== Cauda versus corpus epididymal spermatozoa in the Eastern Grey Kangaroo (Macropus giganteus) (1 to 233 of 1165) ==

Spermatozoa were swum out of the cauda and the corpus segments of the epididymis of the same adult Eastern Grey Kangaroos. The corpus-to-cauda step is the last stage of epididymal transit, after which sperm are stored in a mature, motile state. Proteins were identified against koala and wombat sequence databases.

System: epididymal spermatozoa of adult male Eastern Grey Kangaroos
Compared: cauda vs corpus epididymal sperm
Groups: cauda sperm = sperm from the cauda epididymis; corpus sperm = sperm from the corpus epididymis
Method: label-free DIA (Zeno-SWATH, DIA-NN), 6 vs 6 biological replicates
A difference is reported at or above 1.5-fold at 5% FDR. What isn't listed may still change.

Of 2785 proteins tested, 590 were higher and 575 lower in “cauda sperm” than in “corpus sperm”.

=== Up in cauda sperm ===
LOC114047086 (Prostaglandin G/H synthase 1) from Vombatus ursinus [8.2x]
NME4 (Nucleoside diphosphate kinase) from Phascolarctos cinereus [7.9x]
PTGES (Prostaglandin E synthase) from Phascolarctos cinereus [7.8x]
LOC114046987 (Prostaglandin G/H synthase 1) from Vombatus ursinus [7.2x]
FSCN1 (Fascin) from Vombatus ursinus [5.3x]
ASS1 (Argininosuccinate synthase) from Vombatus ursinus [5.2x]
AMDHD2 (N-acetylglucosamine-6-phosphate deacetylase) from Phascolarctos cinereus [4.7x]
LOC110213139 (Cytochrome c) from Phascolarctos cinereus [4.4x]
ZDHHC15 (Palmitoyltransferase) from Vombatus ursinus [4x]
ENDOD1 (Endonuclease domain-containing 1 protein) from Phascolarctos cinereus [3.9x]
LOC110193529 (medium-chain acyl-CoA ligase) from Phascolarctos cinereus [3.9x]
ASRGL1 (Isoaspartyl peptidase/L-asparaginase) from Phascolarctos cinereus [3.9x]
CATSPER2 (Cation channel sperm-associated protein 2) from Phascolarctos cinereus [3.7x]
LDHC (L-lactate dehydrogenase) from Vombatus ursinus [3.6x]
MS4A5 (Membrane-spanning 4-domains subfamily A member 5) from Phascolarctos cinereus [3.6x]
EMB (Ig-like domain-containing protein) from Vombatus ursinus [3.5x]
HPRT1 (Hypoxanthine-guanine phosphoribosyltransferase) from Phascolarctos cinereus [3.4x]
SLC7A8 (Large neutral amino acids transporter small subunit 2) from Vombatus ursinus [3.4x]
NCAM1 (Neural cell adhesion molecule 1) from Vombatus ursinus [3.1x]
CUTC (Copper homeostasis protein cutC homolog) from Vombatus ursinus [3.1x]
CA5B (Carbonic anhydrase) from Vombatus ursinus [3.1x]
MPC2 (Mitochondrial pyruvate carrier) from Vombatus ursinus [3.1x]
BCAT2 (Branched-chain-amino-acid aminotransferase) from Phascolarctos cinereus [3x]
HPRT1 (Hypoxanthine phosphoribosyltransferase) from Vombatus ursinus [3x]
LOC114047643 (Enoyl reductase (ER) domain-containing protein) from Vombatus ursinus [3x]
TPPP2 (Tubulin polymerization-promoting protein family member 2) from Phascolarctos cinereus [3x]
LOC110215211 (non-specific serine/threonine protein kinase) from Phascolarctos cinereus [3x]
FDFT1 (Squalene synthase) from Vombatus ursinus [3x]
LOC114053621 (Alpha-tubulin N-acetyltransferase 1) from Vombatus ursinus [2.9x]
PAOX (Polyamine oxidase) from Vombatus ursinus [2.9x]
WDR77 (Methylosome protein WDR77) from Vombatus ursinus [2.9x]
ABHD10 (Palmitoyl-protein thioesterase ABHD10, mitochondrial) from Vombatus ursinus [2.8x]
LDHA (L-lactate dehydrogenase) from Phascolarctos cinereus [2.7x]
ATP5PD (ATP synthase peripheral stalk subunit d, mitochondrial) from Vombatus ursinus [2.6x]
FHL5 (Four and a half LIM domains 5) from Vombatus ursinus [2.6x]
PRDX2 (Peroxiredoxin-2) from Vombatus ursinus [2.6x]
DYNLL2 (Dynein light chain) from Vombatus ursinus [2.6x]
FER (Tyrosine-protein kinase) from Phascolarctos cinereus [2.6x]
PRMT5 (Protein arginine N-methyltransferase 5) from Phascolarctos cinereus [2.6x]
LOC110204049 (Albumin) from Phascolarctos cinereus [2.6x]
NDUFAB1 (Acyl carrier protein) from Vombatus ursinus [2.6x]
DNAH10 (Dynein axonemal heavy chain 10) from Vombatus ursinus [2.6x]
EFCAB6 (EF-hand calcium-binding domain-containing protein 6) from Phascolarctos cinereus [2.5x]
COX6B2 (Cytochrome c oxidase subunit) from Vombatus ursinus [2.5x]
ALDH4A1 (Multifunctional fusion protein) from Vombatus ursinus [2.5x]
LOC114030441 (Glycerol-3-phosphate dehydrogenase [NAD(+)]) from Vombatus ursinus [2.5x]
ENO3 (Beta-enolase) from Phascolarctos cinereus [2.5x]
LOC114043289 (EF-hand domain-containing protein) from Vombatus ursinus [2.4x]
RPIA (Ribose-5-phosphate isomerase) from Vombatus ursinus [2.4x]
TCTE3 (Tctex1 domain-containing protein 3 isoform X1) from Phascolarctos cinereus [2.4x]
CS (Citrate synthase) from Phascolarctos cinereus [2.4x]
SEC14L2 (SEC14 like lipid binding 2) from Vombatus ursinus [2.4x]
ARSE (LOW QUALITY PROTEIN: arylsulfatase E) from Phascolarctos cinereus [2.4x]
SORD (Sorbitol dehydrogenase) from Vombatus ursinus [2.4x]
LOC110193114 (Very long-chain specific acyl-CoA dehydrogenase, mitochondrial) from Phascolarctos cinereus [2.4x]
RSPH6A (Radial spoke head protein 6 homolog A isoform X1) from Phascolarctos cinereus [2.4x]
PPEF1 (Serine/threonine-protein phosphatase with EF-hands) from Vombatus ursinus [2.4x]
LOC110193499 (LOW QUALITY PROTEIN: ATP-binding cassette sub-family A member 3-like) from Phascolarctos cinereus [2.4x]
LOC110200972 (Glyceraldehyde-3-phosphate dehydrogenase) from Phascolarctos cinereus [2.4x]
LOC110209473 (Cilia- and flagella-associated protein 43) from Phascolarctos cinereus [2.4x]
A0A4X2MCC4 (Tricarboxylate transport protein, mitochondrial) from Vombatus ursinus [2.4x]
LOC114043332 (sn-1-specific diacylglycerol lipase ABHD11) from Vombatus ursinus [2.4x]
LOC114046127 (ATP-dependent (S)-NAD(P)H-hydrate dehydratase) from Vombatus ursinus [2.4x]
ESYT1 (Extended synaptotagmin-1) from Phascolarctos cinereus [2.4x]
ALDOA (Fructose-bisphosphate aldolase) from Phascolarctos cinereus [2.4x]
TSNAXIP1 (Translin-associated factor X-interacting protein 1 isoform X1) from Phascolarctos cinereus [2.4x]
ARMC12 (Armadillo repeat-containing protein 12) from Phascolarctos cinereus [2.3x]
PRDX5 (Peroxiredoxin-5) from Phascolarctos cinereus [2.3x]
CAT (Catalase) from Phascolarctos cinereus [2.3x]
DNAH8 (LOW QUALITY PROTEIN: dynein heavy chain 8, axonemal) from Phascolarctos cinereus [2.3x]
MIX23 (Protein MIX23) from Vombatus ursinus [2.3x]
SOD2 (Superoxide dismutase) from Phascolarctos cinereus [2.3x]
GNPDA2 (Glucosamine-6-phosphate isomerase) from Vombatus ursinus [2.3x]
LOC110206774 (Pyruvate dehydrogenase E1 component subunit alpha) from Phascolarctos cinereus [2.3x]
PLGRKT (Plasminogen receptor with a C-terminal lysine) from Vombatus ursinus [2.3x]
ALDH4A1 (Multifunctional fusion protein) from Phascolarctos cinereus [2.3x]
CYC1 (Cytochrome c1, heme protein, mitochondrial) from Vombatus ursinus [2.3x]
GUK1 (Guanylate kinase) from Vombatus ursinus [2.3x]
ABAT (4-aminobutyrate aminotransferase, mitochondrial) from Vombatus ursinus [2.3x]
LOC114052001 (ABC transporter domain-containing protein) from Vombatus ursinus [2.3x]
AK1 (Adenylate kinase isoenzyme 1) from Phascolarctos cinereus [2.3x]
LOC114030078 (Acyl-CoA thioesterase 6) from Vombatus ursinus [2.3x]
LOC114025146 (Choline/carnitine acyltransferase domain-containing protein) from Vombatus ursinus [2.2x]
DECR1 (2,4-dienoyl-CoA reductase [(3E)-enoyl-CoA-producing], mitochondrial) from Vombatus ursinus [2.2x]
GPT (alanine transaminase) from Phascolarctos cinereus [2.2x]
LOC110216880 (Disintegrin and metalloproteinase domain-containing protein 30-like) from Phascolarctos cinereus [2.2x]
CA13 (Carbonic anhydrase) from Phascolarctos cinereus [2.2x]
LOC110197514 (Histone H2A) from Phascolarctos cinereus [2.2x]
LOC110221646 (ATP-binding cassette sub-family A member 3-like isoform X1) from Phascolarctos cinereus [2.2x]
COII (Cytochrome c oxidase subunit 2) from Vombatus ursinus [2.2x]
ME2 (Malic enzyme) from Vombatus ursinus [2.2x]
MPC1L (Mitochondrial pyruvate carrier) from Phascolarctos cinereus [2.2x]
CCDC39 (Coiled-coil domain-containing protein 39) from Phascolarctos cinereus [2.2x]
CSNK2A1 (Casein kinase II subunit alpha) from Phascolarctos cinereus [2.2x]
DHRS11 (Dehydrogenase/reductase SDR family member 11) from Phascolarctos cinereus [2.2x]
CSNK1G1 (non-specific serine/threonine protein kinase) from Phascolarctos cinereus [2.2x]
AUH (Methylglutaconyl-CoA hydratase, mitochondrial) from Phascolarctos cinereus [2.2x]
GATD3 (Glutamine amidotransferase class 1 domain containing 3) from Vombatus ursinus [2.2x]
LOC110202102 (Acrosin) from Phascolarctos cinereus [2.2x]

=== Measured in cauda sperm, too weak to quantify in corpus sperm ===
BBOF1 (Basal body-orientation factor 1) [5/6 replicates]
SLC16A1 (Monocarboxylate transporter 1) [6/6 replicates]

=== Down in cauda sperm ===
NAAA (N-acylethanolamine-hydrolyzing acid amidase) from Phascolarctos cinereus [35x]
SCARB2 (Scavenger receptor class B member 2) from Vombatus ursinus [9x]
NENF (Neudesin) from Vombatus ursinus [9x]
ACPP (acid phosphatase) from Phascolarctos cinereus [8.7x]
ASAH1 (Acid ceramidase) from Phascolarctos cinereus [6.7x]
HEXB (Beta-hexosaminidase) from Vombatus ursinus [6.4x]
CPQ (Carboxypeptidase Q) from Phascolarctos cinereus [6.4x]
HEXB (Beta-hexosaminidase) from Phascolarctos cinereus [6.1x]
PSAT1 (Phosphoserine aminotransferase) from Phascolarctos cinereus [5.5x]
AGPAT3 (Phospholipid/glycerol acyltransferase domain-containing protein) from Vombatus ursinus [5.2x]
ACSBG1 (Long-chain-fatty-acid--CoA ligase ACSBG1) from Phascolarctos cinereus [5x]
LAMP1 (Lysosome-associated membrane glycoprotein 1) from Phascolarctos cinereus [5x]
RCN1 (Reticulocalbin-1) from Phascolarctos cinereus [5x]
SMPDL3A (Acid sphingomyelinase-like phosphodiesterase) from Phascolarctos cinereus [4.8x]
GBA (Glucosylceramidase) from Phascolarctos cinereus [4.5x]
SUCLG2 (Succinate--CoA ligase [GDP-forming] subunit beta, mitochondrial) from Vombatus ursinus [4.4x]
SHMT2 (Serine hydroxymethyltransferase) from Vombatus ursinus [4.2x]
LAMTOR1 (Ragulator complex protein LAMTOR1) from Phascolarctos cinereus [3.9x]
DCLK1 (Serine/threonine-protein kinase DCLK1) from Phascolarctos cinereus [3.9x]
ITM2B (Integral membrane protein 2) from Vombatus ursinus [3.8x]
TM9SF4 (Transmembrane 9 superfamily member) from Vombatus ursinus [3.8x]
GAA (Lysosomal alpha-glucosidase) from Vombatus ursinus [3.8x]
ALDH3A2 (Aldehyde dehydrogenase) from Phascolarctos cinereus [3.8x]
GK5 (Glycerol kinase 5) from Vombatus ursinus [3.7x]
FERMT1 (FERM domain containing kindlin 1) from Vombatus ursinus [3.7x]
MAN1A1 (alpha-1,2-Mannosidase) from Vombatus ursinus [3.6x]
NCAM2 (Neural cell adhesion molecule 2) from Phascolarctos cinereus [3.6x]
TKTL1 (Transketolase) from Phascolarctos cinereus [3.6x]
MAN2B2 (Alpha-mannosidase) from Phascolarctos cinereus [3.5x]
NCEH1 (Neutral cholesterol ester hydrolase 1) from Phascolarctos cinereus [3.5x]
ALDH7A1 (Alpha-aminoadipic semialdehyde dehydrogenase) from Vombatus ursinus [3.5x]
GNS (N-acetylglucosamine-6-sulfatase) from Vombatus ursinus [3.4x]
REEP5 (Receptor expression-enhancing protein) from Vombatus ursinus [3.3x]
LOC110194123 (peptidylprolyl isomerase) from Phascolarctos cinereus [3.3x]
ANXA6 (Annexin) from Phascolarctos cinereus [3.2x]
A0A4X2JMW5 (E3 ubiquitin-protein ligase RNF170) from Vombatus ursinus [3.2x]
SCPEP1 (Carboxypeptidase) from Phascolarctos cinereus [3.2x]
ATG7 (Ubiquitin-like modifier-activating enzyme ATG7) from Vombatus ursinus [3.2x]
LOC114043137 (Aldehyde dehydrogenase) from Vombatus ursinus [3.2x]
CNOT1 (CCR4-NOT transcription complex subunit 1) from Vombatus ursinus [3.1x]
CLPTM1 (CLPTM1 regulator of GABA type A receptor forward trafficking) from Vombatus ursinus [3.1x]
KPNA3 (Importin subunit alpha) from Vombatus ursinus [3.1x]
HYOU1 (Hypoxia up-regulated protein 1) from Phascolarctos cinereus [3.1x]
HEXA (Beta-hexosaminidase) from Vombatus ursinus [3.1x]
GUSB (Beta-glucuronidase) from Vombatus ursinus [3x]
ACO1 (Cytoplasmic aconitate hydratase) from Vombatus ursinus [3x]
UAP1L1 (UDP-N-acetylglucosamine pyrophosphorylase 1 like 1) from Vombatus ursinus [3x]
XYLB (Xylulose kinase) from Phascolarctos cinereus [3x]
CTSC (Dipeptidyl peptidase 1) from Phascolarctos cinereus [3x]
TMEM106B (Transmembrane protein 106B) from Phascolarctos cinereus [2.9x]
LOC110205510 (Probable inactive ribonuclease-like protein 12) from Phascolarctos cinereus [2.9x]
TM9SF1 (Transmembrane 9 superfamily member) from Vombatus ursinus [2.8x]
COTL1 (Coactosin-like protein) from Vombatus ursinus [2.8x]
FAM3A (Protein FAM3A isoform X8) from Phascolarctos cinereus [2.8x]
PGAP2 (Acyltransferase PGAP2) from Vombatus ursinus [2.8x]
VAT1L (Synaptic vesicle membrane protein VAT-1 homolog-like) from Phascolarctos cinereus [2.7x]
LOC110200363 (5'-nucleotidase domain-containing protein 2-like) from Phascolarctos cinereus [2.7x]
SEC23IP (SEC23-interacting protein) from Vombatus ursinus [2.7x]
LOC114046439 (D-3-phosphoglycerate dehydrogenase) from Vombatus ursinus [2.7x]
TRA2B (Transformer-2 protein homolog beta) from Vombatus ursinus [2.7x]
EPCAM (Epithelial cell adhesion molecule) from Phascolarctos cinereus [2.6x]
CLDN8 (Claudin) from Phascolarctos cinereus [2.6x]
LOC114053731 (SSD domain-containing protein) from Vombatus ursinus [2.6x]
TKTL2 (Transketolase) from Vombatus ursinus [2.6x]
ST6GALNAC2 (alpha-N-acetylgalactosaminide alpha-2,6-sialyltransferase) from Vombatus ursinus [2.6x]
CISD2 (CDGSH iron-sulfur domain-containing protein 2) from Vombatus ursinus [2.5x]
TM9SF2 (Transmembrane 9 superfamily member) from Vombatus ursinus [2.5x]
BSPRY (B-box and SPRY domain containing) from Vombatus ursinus [2.5x]
CLDN1 (Claudin) from Vombatus ursinus [2.5x]
LOC114049733 (Poly [ADP-ribose] polymerase) from Vombatus ursinus [2.5x]
CROT (Peroxisomal carnitine O-octanoyltransferase) from Vombatus ursinus [2.5x]
MYL6 (Myosin light polypeptide 6 isoform X2) from Phascolarctos cinereus [2.5x]
RPL34 (Large ribosomal subunit protein eL34) from Phascolarctos cinereus [2.5x]
PRRC1 (Protein PRRC1) from Vombatus ursinus [2.5x]
SFN (Stratifin) from Vombatus ursinus [2.5x]
MAN2B1 (Alpha-mannosidase) from Vombatus ursinus [2.5x]
OSTC (Oligosaccharyltransferase complex subunit) from Phascolarctos cinereus [2.5x]
SYNE3 (Nesprin-3) from Vombatus ursinus [2.5x]
HP1BP3 (Heterochromatin protein 1-binding protein 3) from Phascolarctos cinereus [2.4x]
CA3 (Carbonic anhydrase) from Phascolarctos cinereus [2.4x]
SLC25A35 (Solute carrier family 25 member 35 isoform X2) from Phascolarctos cinereus [2.4x]
PTPN11 (Tyrosine-protein phosphatase non-receptor type) from Vombatus ursinus [2.4x]
RPS29 (Small ribosomal subunit protein uS14) from Phascolarctos cinereus [2.4x]
NUDT16L1 (Tudor-interacting repair regulator protein) from Vombatus ursinus [2.4x]
PDZK1 (Na(+)/H(+) exchange regulatory cofactor NHE-RF3) from Phascolarctos cinereus [2.4x]
LZIC (Protein LZIC) from Vombatus ursinus [2.4x]
GLG1 (Golgi apparatus protein 1) from Vombatus ursinus [2.4x]
RPN1 (Dolichyl-diphosphooligosaccharide--protein glycosyltransferase subunit 1) from Vombatus ursinus [2.3x]
STT3A (Dolichyl-diphosphooligosaccharide--protein glycosyltransferase subunit STT3A) from Vombatus ursinus [2.3x]
FARSA (Phenylalanine--tRNA ligase alpha subunit) from Vombatus ursinus [2.3x]
FMO5 (Flavin-containing monooxygenase 5) from Vombatus ursinus [2.3x]
KIAA2013 (KIAA2013) from Vombatus ursinus [2.3x]
DPP4 (Dipeptidyl peptidase 4) from Phascolarctos cinereus [2.3x]
LOC110219689 (D-3-phosphoglycerate dehydrogenase) from Phascolarctos cinereus [2.3x]
CAD (Multifunctional protein CAD) from Phascolarctos cinereus [2.3x]
GLA (Alpha-galactosidase) from Vombatus ursinus [2.3x]
UGDH (UDP-glucose 6-dehydrogenase) from Vombatus ursinus [2.3x]
MOV10 (RNA helicase) from Vombatus ursinus [2.3x]
CTSB (Cathepsin B) from Vombatus ursinus [2.3x]
SNRPB (Small nuclear ribonucleoprotein-associated protein) from Vombatus ursinus [2.3x]

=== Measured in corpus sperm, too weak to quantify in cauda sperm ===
ST6GAL1 (Beta-galactoside alpha-2,6-sialyltransferase 1) from Vombatus ursinus [6/6 replicates]
CLN5 (Bis(monoacylglycero)phosphate synthase CLN5) from Vombatus ursinus [6/6 replicates]
PACSIN1 (Protein kinase C and casein kinase substrate in neurons protein 1) from Vombatus ursinus [6/6 replicates]
LOC110209855 (N-acylethanolamine-hydrolyzing acid amidase) from Phascolarctos cinereus [6/6 replicates]
ITM2A (Integral membrane protein 2) from Vombatus ursinus [6/6 replicates]
LOC110218598 (Cytochrome P450) from Phascolarctos cinereus [6/6 replicates]
CTSZ (Cathepsin Z) from Vombatus ursinus [5/6 replicates]
KLC1 (Kinesin light chain) from Vombatus ursinus [5/6 replicates]
ASNS (Asparagine synthetase [glutamine-hydrolyzing]) from Vombatus ursinus [6/6 replicates]
ENPP5 (Ectonucleotide pyrophosphatase/phosphodiesterase family member 5) from Phascolarctos cinereus [6/6 replicates]
GNAO1 (Guanine nucleotide-binding protein G(o) subunit alpha) from Vombatus ursinus [5/6 replicates]
TCIRG1 (V-type proton ATPase subunit a) from Vombatus ursinus [5/6 replicates]
SLC25A29 (Mitochondrial basic amino acids transporter) from Vombatus ursinus [5/6 replicates]
CSDE1 (Cold shock domain-containing protein E1) from Vombatus ursinus [5/6 replicates]
SERINC1 (Serine incorporator 1) from Vombatus ursinus [6/6 replicates]
DUOX2 (NAD(P)H oxidase (H2O2-forming)) from Vombatus ursinus [6/6 replicates]
LOC114054079 (Hydroxyacid-oxoacid transhydrogenase, mitochondrial) from Vombatus ursinus [6/6 replicates]
DUOX1 (NAD(P)H oxidase (H2O2-forming)) from Phascolarctos cinereus [6/6 replicates]
ATP9A (Phospholipid-transporting ATPase) from Vombatus ursinus [6/6 replicates]
LOC114032431 (Carboxylic ester hydrolase) from Vombatus ursinus [5/6 replicates]
CAPN5 (LOW QUALITY PROTEIN: calpain-5) from Phascolarctos cinereus [5/6 replicates]
EMILIN2 (EMILIN-2) from Phascolarctos cinereus [6/6 replicates]
ADAM7 (Disintegrin and metalloproteinase domain-containing protein 7) from Phascolarctos cinereus [6/6 replicates]
MAP1S (Microtubule associated protein 1S) from Vombatus ursinus [5/6 replicates]
TTC39B (Tetratricopeptide repeat protein 39B) from Vombatus ursinus [6/6 replicates]
LOC114031406 (1-acyl-sn-glycerol-3-phosphate acyltransferase delta) from Vombatus ursinus [5/6 replicates]
STAT1 (Signal transducer and activator of transcription) from Phascolarctos cinereus [6/6 replicates]
LOC110205874 (NADH-cytochrome b5 reductase) from Phascolarctos cinereus [5/6 replicates]
FNDC3A (Fibronectin type-III domain-containing protein 3A) from Phascolarctos cinereus [6/6 replicates]
HSPA13 (Heat shock 70 kDa protein 13) from Vombatus ursinus [6/6 replicates]
B3GAT3 (Galactosylgalactosylxylosylprotein 3-beta-glucuronosyltransferase) from Vombatus ursinus [5/6 replicates]
GRAMD1B (GRAM domain containing 1B) from Vombatus ursinus [5/6 replicates]

Lysosomal proteins are lower in cauda sperm, including NAAA, acid ceramidase, beta-hexosaminidase, glucosylceramidase, lysosomal alpha-glucosidase and LAMP1, and cathepsin Z is detected only in corpus sperm. Prostaglandin synthesis enzymes (PTGS1, PTGES), the sperm calcium channel subunit CATSPER2 and LDHC are higher. The rise of calponin, transgelin and keratin 19 suggests some carry-over of smooth muscle and epithelium from the cauda tissue.